Title: Proteome of small (~50 nm) extracellular vesicles from human seminal plasma of vasectomized men (rows 1–179 of 716)

Extracellular vesicles were isolated from pooled seminal plasma of healthy vasectomized men, so none come from the testis or epididymis. After collection on a sucrose cushion, the vesicles were separated by upward flotation in a sucrose density gradient into a larger (~100 nm) and a smaller (~50 nm) population. This page covers the smaller population, which was tracked on immunoblots by the marker GLIPR2. Most extracellular vesicles in seminal plasma are thought to derive from prostate epithelium.

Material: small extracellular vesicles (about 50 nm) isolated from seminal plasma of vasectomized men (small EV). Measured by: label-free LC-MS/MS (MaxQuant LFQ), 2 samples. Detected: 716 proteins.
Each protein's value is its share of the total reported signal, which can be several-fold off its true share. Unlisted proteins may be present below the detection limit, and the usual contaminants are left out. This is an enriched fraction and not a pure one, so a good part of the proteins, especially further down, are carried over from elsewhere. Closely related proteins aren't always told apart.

• SEMG1 – Semenogelin-1 [P04279] — 310000 ppm, annotated in: secreted
• SEMG2 – Semenogelin-2 [Q02383] — 270000 ppm, annotated in: secreted
• LTF – Lactotransferrin [P02788] — 42000 ppm, annotated in: secreted and cytoplasmic granule
• CLU – Clusterin [P10909] — 35000 ppm, annotated in: secreted and cytoplasm
• MME – Neprilysin [P08473] — 21000 ppm, annotated in: cell membrane
• FN1 – Fibronectin [P02751] — 20000 ppm, annotated in: secreted and extracellular space
• ACP3 – Prostatic acid phosphatase [P15309] — 19000 ppm, annotated in: secreted and cell membrane
• KLK3 – Prostate-specific antigen [P07288] — 12000 ppm, annotated in: secreted
• GGT1/GGT3P – Glutathione hydrolase 1 proenzyme [P19440] — 11000 ppm, annotated in: cell membrane
• AGRN – Agrin [O00468] — 11000 ppm, annotated in: secreted and extracellular space
• MUC6 – Mucin-6 [Q6W4X9] — 11000 ppm, annotated in: secreted
• LGALS3BP – Galectin-3-binding protein [Q08380] — 9900 ppm, annotated in: secreted and extracellular space
• TMPRSS2 – Transmembrane protease serine 2 [O15393] — 9400 ppm, annotated in: cell membrane and secreted
• LPL – Lipoprotein lipase [P06858] — 7300 ppm, annotated in: cell membrane and secreted
• GLIPR2 – Golgi-associated plant pathogenesis-related protein 1 [Q9H4G4] — 7100 ppm, annotated in: Golgi
• LAMB2 – Laminin subunit beta-2 [P55268] — 6300 ppm, annotated in: secreted and extracellular space
• ANPEP – Aminopeptidase N [P15144] — 5300 ppm, annotated in: cell membrane
• PDCD6IP – Programmed cell death 6-interacting protein [Q8WUM4] — 5000 ppm, annotated in: cytoplasm and cytosol
• CKB – Creatine kinase B-type [P12277] — 4900 ppm, annotated in: cytoplasm and cytosol
• KLK2 – Kallikrein-2 [P20151] — 4500 ppm
• TGM4 – Protein-glutamine gamma-glutamyltransferase 4 [P49221] — 4200 ppm
• FOLH1 – Glutamate carboxypeptidase 2 [Q04609] — 3700 ppm, annotated in: cell membrane and cytoplasm
• EEF1A1/EEF1A1P5 – Elongation factor 1-alpha 1 [P68104] — 3700 ppm, annotated in: cytoplasm and nucleus
• LAMC1 – Laminin subunit gamma-1 [P11047] — 3500 ppm, annotated in: secreted and extracellular space
• CD177 – CD177 antigen [Q8N6Q3] — 3400 ppm, annotated in: cell membrane and membrane raft
• LAMA5 – Laminin subunit alpha-5 [O15230] — 3300 ppm, annotated in: secreted and extracellular space
• CD9 – CD9 antigen [P21926] — 3200 ppm, annotated in: cell membrane and membrane
• SORD – Sorbitol dehydrogenase [Q00796] — 3200 ppm, annotated in: mitochondrion and cell projection
• PPIA – Peptidyl-prolyl cis-trans isomerase A [P62937] — 3000 ppm, annotated in: cytoplasm and secreted
• VPS28 – Vacuolar protein sorting-associated protein 28 homolog [Q9UK41] — 3000 ppm, annotated in: cell membrane and late endosome membrane
• DEFA3/DEFA1 – Neutrophil defensin 3 [P59666] — 2400 ppm, annotated in: secreted
• SDCBP – Syntenin-1 [O00560] — 2400 ppm, annotated in: cell junction and focal adhesion
• ACTG1 – Actin, cytoplasmic 2 [P63261] — 2300 ppm, annotated in: cytoplasm and cytoskeleton
• MPO – Myeloperoxidase [P05164] — 2100 ppm, annotated in: lysosome
• MUC5B – Mucin-5B [Q9HC84] — 2000 ppm, annotated in: secreted
• PGC – Gastricsin [P20142] — 1800 ppm, annotated in: secreted
• PKM – Pyruvate kinase PKM [P14618] — 1800 ppm, annotated in: cytoplasm and nucleus
• H3C15 – Histone H3.2 [Q71DI3] — 1800 ppm, annotated in: nucleus and chromosome
• VTN – Vitronectin [P04004] — 1700 ppm, annotated in: secreted and extracellular space
• CPE – Carboxypeptidase E [P16870] — 1600 ppm, annotated in: cytoplasmic vesicle and secretory vesicle
• PLA2G2A – Phospholipase A2, membrane associated [P14555] — 1600 ppm, annotated in: secreted and cell membrane
• TUBA1B – Tubulin alpha-1B chain [P68363] — 1500 ppm, annotated in: cytoplasm and cytoskeleton
• IGHA1 – Immunoglobulin heavy constant alpha 1 [P01876] — 1500 ppm, annotated in: secreted and cell membrane
• ACE – Angiotensin-converting enzyme [P12821] — 1500 ppm, annotated in: cell membrane and cytoplasm
• SEMA3C – Semaphorin-3C [Q99985] — 1500 ppm, annotated in: secreted
• FASN – Fatty acid synthase [P49327] — 1500 ppm, annotated in: cytoplasm and melanosome
• VPS37C – Vacuolar protein sorting-associated protein 37C [A5D8V6] — 1500 ppm, annotated in: late endosome membrane
• CD59 – CD59 glycoprotein [P13987] — 1500 ppm, annotated in: cell membrane and secreted
• PSCA – Prostate stem cell antigen [O43653] — 1400 ppm, annotated in: cell membrane
• TUBB4B – Tubulin beta-4B chain [P68371] — 1300 ppm, annotated in: cytoplasm and cytoskeleton
• PRDX6 – Peroxiredoxin-6 [P30041] — 1300 ppm, annotated in: cytoplasm and lysosome
• NUCB2 – Nucleobindin-2 [P80303] — 1200 ppm, annotated in: Golgi and membrane
• RPS27A – Ubiquitin-ribosomal protein eS31 fusion protein [P62979] — 1200 ppm, annotated in: cytoplasm and nucleus
• ADAM9 – Disintegrin and metalloproteinase domain-containing protein 9 [Q13443] — 1200 ppm, annotated in: cell membrane and secreted
• H2BC5/H2BC13/H2BC14/… – Histone H2B type 1-D [P58876] — 1100 ppm, annotated in: nucleus and chromosome
• ANXA11 – Annexin A11 [P50995] — 1100 ppm, annotated in: cytoplasm and melanosome
• HSPB1 – Heat shock protein beta-1 [P04792] — 1100 ppm, annotated in: cytoplasm and nucleus
• OS9 – Protein OS-9 [Q13438] — 1100 ppm, annotated in: endoplasmic reticulum
• TMC5 – Transmembrane channel-like protein 5 [Q6UXY8] — 1100 ppm, annotated in: membrane
• CRISP1 – Cysteine-rich secretory protein 1 [P54107] — 1100 ppm
• KLC2 – Kinesin light chain 2 [Q9H0B6] — 1100 ppm, annotated in: cytoplasm and cytoskeleton
• BAIAP2 – BAR/IMD domain-containing adapter protein 2 [Q9UQB8] — 1100 ppm, annotated in: cytoplasm and membrane
• PAEP – Glycodelin [P09466] — 1100 ppm, annotated in: secreted
• NIBAN1 – Protein Niban 1 [Q9BZQ8] — 1100 ppm, annotated in: cytoplasm and membrane
• CNDP2 – Cytosolic non-specific dipeptidase [Q96KP4] — 1100 ppm, annotated in: cytoplasm
• YWHAZ – 14-3-3 protein zeta/delta [P63104] — 1000 ppm, annotated in: cytoplasm and melanosome
• HSPA8 – Heat shock cognate 71 kDa protein [P11142] — 1000 ppm, annotated in: cytoplasm and melanosome
• KLC4 – Kinesin light chain 4 [Q9NSK0] — 990 ppm, annotated in: cytoplasm and cytoskeleton
• CFL1 – Cofilin-1 [P23528] — 950 ppm, annotated in: nucleus and cytoplasm
• VPS37B – Vacuolar protein sorting-associated protein 37B [Q9H9H4] — 950 ppm, annotated in: late endosome membrane
• SPINT1 – Kunitz-type protease inhibitor 1 [O43278] — 950 ppm, annotated in: secreted and cytoplasm
• APOA4 – Apolipoprotein A-IV [P06727] — 940 ppm, annotated in: secreted
• HINT1 – Adenosine 5'-monophosphoramidase HINT1 [P49773] — 890 ppm, annotated in: cytoplasm and nucleus
• RAB3B – Ras-related protein Rab-3B [P20337] — 870 ppm, annotated in: cell membrane and Golgi
• TOLLIP – Toll-interacting protein [Q9H0E2] — 870 ppm, annotated in: cytoplasm and endosome
• SPINK2 – Serine protease inhibitor Kazal-type 2 [P20155] — 870 ppm, annotated in: secreted and cytoplasmic vesicle
• PEBP1 – Phosphatidylethanolamine-binding protein 1 [P30086] — 870 ppm, annotated in: cytoplasm
• AKR1A1 – Aldo-keto reductase family 1 member A1 [P14550] — 850 ppm, annotated in: cytoplasm and cytosol
• ALB – Albumin [P02768] — 850 ppm, annotated in: secreted
• EZR – Ezrin [P15311] — 840 ppm, annotated in: apical cell membrane and cell projection
• GSTP1 – Glutathione S-transferase P [P09211] — 840 ppm, annotated in: cytoplasm and mitochondrion
• GANAB – Neutral alpha-glucosidase AB [Q14697] — 800 ppm, annotated in: endoplasmic reticulum and Golgi
• CTSL – Procathepsin L [P07711] — 790 ppm, annotated in: lysosome and apical cell membrane
• CD38 – ADP-ribosyl cyclase/cyclic ADP-ribose hydrolase 1 [P28907] — 780 ppm, annotated in: cell surface and membrane
• PHGDH – D-3-phosphoglycerate dehydrogenase [O43175] — 780 ppm
• NPNT – Nephronectin [Q6UXI9] — 750 ppm, annotated in: secreted and extracellular space
• SDF4 – 45 kDa calcium-binding protein [Q9BRK5] — 740 ppm, annotated in: Golgi and cytoplasm
• MVB12A – Multivesicular body subunit 12A [Q96EY5] — 720 ppm, annotated in: cytoplasm and nucleus
• CTSG – Cathepsin G [P08311] — 720 ppm, annotated in: cell membrane and cytoplasmic granule
• CLIC1 – Chloride intracellular channel protein 1 [O00299] — 720 ppm, annotated in: nucleus and cytoplasm
• H4C1 – Histone H4 [P62805] — 710 ppm, annotated in: nucleus and chromosome
• MLPH – Melanophilin [Q9BV36] — 710 ppm, annotated in: cytoplasm
• PRDX1 – Peroxiredoxin-1 [Q06830] — 710 ppm, annotated in: cytoplasm and melanosome
• NANS – N-acetylneuraminate-9-phosphate synthase [Q9NR45] — 640 ppm
• SFN – 14-3-3 protein sigma [P31947] — 620 ppm, annotated in: cytoplasm and nucleus
• RAB3D – Ras-related protein Rab-3D [O95716] — 610 ppm, annotated in: cell membrane
• SMS – Spermine synthase [P52788] — 600 ppm
• PRKAR2A – cAMP-dependent protein kinase type II-alpha regulatory subunit [P13861] — 590 ppm, annotated in: cytoplasm and cell membrane
• SYTL1 – Synaptotagmin-like protein 1 [Q8IYJ3] — 590 ppm, annotated in: cell membrane
• MMP2 – 72 kDa type IV collagenase [P08253] — 580 ppm, annotated in: secreted and extracellular space
• RNH1 – Ribonuclease inhibitor [P13489] — 570 ppm, annotated in: cytoplasm and nucleus
• GAPDH – Glyceraldehyde-3-phosphate dehydrogenase [P04406] — 560 ppm, annotated in: cytoplasm and cytosol
• B2M – Beta-2-microglobulin [P61769] — 560 ppm, annotated in: secreted and cell surface
• ADH5 – Alcohol dehydrogenase class-3 [P11766] — 560 ppm, annotated in: cytoplasm
• PATE1 – Prostate and testis expressed protein 1 [Q8WXA2] — 550 ppm, annotated in: secreted
• PGK1 – Phosphoglycerate kinase 1 [P00558] — 550 ppm, annotated in: cytoplasm and cytosol
• TMEFF2 – Tomoregulin-2 [Q9UIK5] — 540 ppm, annotated in: membrane and secreted
• MSMB – Beta-microseminoprotein [P08118] — 530 ppm, annotated in: secreted
• HSP90AA1 – Heat shock protein HSP 90-alpha [P07900] — 530 ppm, annotated in: nucleus and cytoplasm
• PRSS8 – Prostasin [Q16651] — 530 ppm, annotated in: cell membrane and secreted
• PSAP – Prosaposin [P07602] — 530 ppm, annotated in: lysosome and secreted
• YWHAQ – 14-3-3 protein theta [P27348] — 520 ppm, annotated in: cytoplasm
• PFN1 – Profilin-1 [P07737] — 520 ppm, annotated in: cytoplasm and cytoskeleton
• CORO1B – Coronin-1B [Q9BR76] — 510 ppm, annotated in: cytoplasm and cytoskeleton
• SPON2 – Spondin-2 [Q9BUD6] — 510 ppm, annotated in: secreted and extracellular space
• CPM – Carboxypeptidase M [P14384] — 500 ppm, annotated in: cell membrane
• LIPG – Endothelial lipase [Q9Y5X9] — 490 ppm, annotated in: secreted
• MIF – Macrophage migration inhibitory factor [P14174] — 480 ppm, annotated in: secreted and cytoplasm
• KIF5C – Kinesin heavy chain isoform 5C [O60282] — 470 ppm, annotated in: cytoplasm and cytoskeleton
• YWHAE – 14-3-3 protein epsilon [P62258] — 470 ppm, annotated in: nucleus and cytoplasm
• CRISPLD2 – Cysteine-rich secretory protein LCCL domain-containing 2 [Q9H0B8] — 470 ppm, annotated in: secreted
• CAMP – Cathelicidin antimicrobial peptide [P49913] — 460 ppm, annotated in: secreted and vesicle
• S100A9 – Protein S100-A9 [P06702] — 460 ppm, found in 1 of 2, annotated in: secreted and cytoplasm
• GLO1 – Lactoylglutathione lyase [Q04760] — 450 ppm
• GNB2 – Guanine nucleotide-binding protein G(I)/G(S)/G(T) subunit beta-2 [P62879] — 450 ppm, annotated in: cytoplasm and perinuclear region
• CNP – 2',3'-cyclic-nucleotide 3'-phosphodiesterase [P09543] — 440 ppm, annotated in: membrane and melanosome
• ADAM10 – Disintegrin and metalloproteinase domain-containing protein 10 [O14672] — 440 ppm, annotated in: cell membrane and Golgi
• GDI2 – Rab GDP dissociation inhibitor beta [P50395] — 420 ppm, annotated in: cytoplasm and membrane
• FCGBP – IgGFc-binding protein [Q9Y6R7] — 420 ppm, annotated in: secreted
• HSP90AB1 – Heat shock protein HSP 90-beta [P08238] — 420 ppm, annotated in: cytoplasm and melanosome
• ANXA1 – Annexin A1 [P04083] — 420 ppm, annotated in: nucleus and cytoplasm
• RHOA – Transforming protein RhoA [P61586] — 420 ppm, annotated in: cell membrane and cytoplasm
• GP2 – Pancreatic secretory granule membrane major glycoprotein GP2 [P55259] — 420 ppm, annotated in: zymogen granule membrane and secreted
• SLPI – Antileukoproteinase [P03973] — 410 ppm, annotated in: secreted
• IDH1 – Isocitrate dehydrogenase [NADP] cytoplasmic [O75874] — 400 ppm, annotated in: cytoplasm and cytosol
• CHMP1B – Charged multivesicular body protein 1b [Q7LBR1] — 400 ppm, annotated in: cytoplasm and cytosol
• RAB27A – Ras-related protein Rab-27A [P51159] — 400 ppm, annotated in: membrane and melanosome
• SBSPON – Somatomedin-B and thrombospondin type-1 domain-containing protein [Q8IVN8] — 390 ppm, annotated in: secreted and extracellular space
• EEF2 – Elongation factor 2 [P13639] — 390 ppm, annotated in: cytoplasm and nucleus
• DSTN – Destrin [P60981] — 390 ppm
• TSPAN1 – Tetraspanin-1 [O60635] — 380 ppm, annotated in: cell membrane and lysosome
• NHERF2 – Na(+)/H(+) exchange regulatory cofactor NHE-RF2 [Q15599] — 380 ppm, annotated in: endomembrane system and nucleus
• HSPA1B/HSPA1A – Heat shock 70 kDa protein 1B [P0DMV9] — 380 ppm, annotated in: cytoplasm and cytoskeleton
• AKR1B1 – Aldo-keto reductase family 1 member B1 [P15121] — 380 ppm, annotated in: cytoplasm
• DOP1B – Protein DOP1B [Q9Y3R5] — 370 ppm, annotated in: early endosome membrane and Golgi
• NDRG1 – Protein NDRG1 [Q92597] — 360 ppm, annotated in: cytoplasm and cytosol
• HSP90B1 – Endoplasmin [P14625] — 350 ppm, annotated in: endoplasmic reticulum and sarcoplasmic reticulum lumen
• PLOD1 – Procollagen-lysine,2-oxoglutarate 5-dioxygenase 1 [Q02809] — 350 ppm, annotated in: rough endoplasmic reticulum membrane
• PGAM1 – Phosphoglycerate mutase 1 [P18669] — 350 ppm
• GNB1 – Guanine nucleotide-binding protein G(I)/G(S)/G(T) subunit beta-1 [P62873] — 350 ppm
• CACNA2D1 – Voltage-dependent calcium channel subunit alpha-2/delta-1 [P54289] — 350 ppm, annotated in: membrane and cell membrane
• TIMP1 – Metalloproteinase inhibitor 1 [P01033] — 350 ppm, annotated in: secreted
• ALDOA – Fructose-bisphosphate aldolase A [P04075] — 340 ppm, annotated in: cytoplasm and myofibril
• TPI1 – Triosephosphate isomerase [P60174] — 340 ppm, annotated in: cytoplasm
• KIF5B – Kinesin-1 heavy chain [P33176] — 340 ppm, annotated in: cytoplasm and cytoskeleton
• VWA1 – von Willebrand factor A domain-containing protein 1 [Q6PCB0] — 330 ppm, annotated in: secreted and extracellular space
• WDR1 – WD repeat-containing protein 1 [O75083] — 330 ppm, annotated in: cytoplasm and cytoskeleton
• DPP4 – Dipeptidyl peptidase 4 [P27487] — 330 ppm, annotated in: secreted and cell membrane
• CAPN5 – Calpain-5 [O15484] — 330 ppm
• S100A12 – Protein S100-A12 [P80511] — 330 ppm, annotated in: secreted and cytoplasm
• GCNT2 – N-acetyllactosaminide beta-1,6-N-acetylglucosaminyl-transferase [Q8N0V5] — 320 ppm, annotated in: Golgi
• EPS8L1 – Epidermal growth factor receptor kinase substrate 8-like protein 1 [Q8TE68] — 310 ppm, annotated in: cytoplasm
• S100A11 – Protein S100-A11 [P31949] — 300 ppm, annotated in: cytoplasm and nucleus
• GPRC5B – G-protein coupled receptor family C group 5 member B [Q9NZH0] — 300 ppm, annotated in: cell membrane and cytoplasmic vesicle membrane
• H2AC14/H2AC12/H2AJ/… – Histone H2A type 1-J [Q99878] — 290 ppm, annotated in: nucleus and chromosome
• DNAJC3 – DnaJ homolog subfamily C member 3 [Q13217] — 290 ppm, annotated in: endoplasmic reticulum
• CTSH – Pro-cathepsin H [P09668] — 290 ppm, annotated in: lysosome
• SYTL4 – Synaptotagmin-like protein 4 [Q96C24] — 290 ppm, annotated in: membrane and cell membrane
• TMC4 – Voltage-gated chloride channel TMC4 [Q7Z404] — 280 ppm, annotated in: membrane
• UBA1 – Ubiquitin-like modifier-activating enzyme 1 [P22314] — 280 ppm, annotated in: cytoplasm and mitochondrion
• CBR1 – Carbonyl reductase [NADPH] 1 [P16152] — 280 ppm, annotated in: cytoplasm
• NUCB1 – Nucleobindin-1 [Q02818] — 280 ppm, annotated in: Golgi and cytoplasm
• SNAP23 – Synaptosomal-associated protein 23 [O00161] — 280 ppm, annotated in: cell membrane and synapse
• AOC1 – Diamine oxidase [copper-containing] [P19801] — 280 ppm, annotated in: secreted and extracellular space
• CPZ – Carboxypeptidase Z [Q66K79] — 280 ppm, annotated in: secreted and extracellular space
• TSG101 – Tumor susceptibility gene 101 protein [Q99816] — 270 ppm, annotated in: cytoplasm and early endosome membrane
• CHMP5 – Charged multivesicular body protein 5 [Q9NZZ3] — 270 ppm, annotated in: cytoplasm and cytosol
• COMT – Catechol O-methyltransferase [P21964] — 270 ppm, annotated in: cytoplasm and cell membrane
• PRDX5 – Peroxiredoxin-5, mitochondrial [P30044] — 270 ppm, annotated in: mitochondrion and cytoplasm

Semenogelin-1 and -2 dominate the list, with lactotransferrin and clusterin also high. These are very abundant seminal plasma proteins, so part of their signal may come from co-purified fluid protein rather than vesicle cargo. Beneath them sit vesicle and prostate proteins such as GLIPR2, CD9, syntenin, ESCRT components (VPS28, VPS37C, PDCD6IP), TMPRSS2, FOLH1 and PSCA; neutrophil proteins such as myeloperoxidase, defensins and CD177 point to some leukocyte-derived material in semen.